Title: PAX3 and PAX7 binding protein 1 (PAXBP1) in Gallus gallus

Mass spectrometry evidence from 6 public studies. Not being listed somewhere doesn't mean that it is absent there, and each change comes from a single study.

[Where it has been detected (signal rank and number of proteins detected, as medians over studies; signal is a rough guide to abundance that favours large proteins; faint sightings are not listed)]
- brain: rank 1800 of 6300 (1 study)
- midbrain: rank 2600 of 5800 (1 study)
- DT40 cells: rank 2600 of 4100 (1 study)
- bursa of Fabricius (Gallus gallus with Reticuloendotheliosis virus): rank 3200 of 5600 (1 study)

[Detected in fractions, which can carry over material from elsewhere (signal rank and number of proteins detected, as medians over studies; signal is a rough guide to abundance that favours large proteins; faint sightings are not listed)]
- DT40 cells, chromatin: rank 1300 of 5700 (1 study)

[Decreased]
- chondrogenic micromass cultures from chicken embryonic limb bud chondroprogenitor cells; day 15 vs day 1 of chondrogenic culture: 3-fold (n=3)
- chondrogenic micromass cultures from chicken embryonic limb bud chondroprogenitor cells; day 6 vs day 1 of chondrogenic culture: 2.4-fold (n=3)

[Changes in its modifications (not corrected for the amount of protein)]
- S159 phosphorylation (A0A3Q2U9Z4): chicken embryos (blastoderm); 4 h incubation at 37.8 °C vs diapause: 1.4-fold higher (n=3)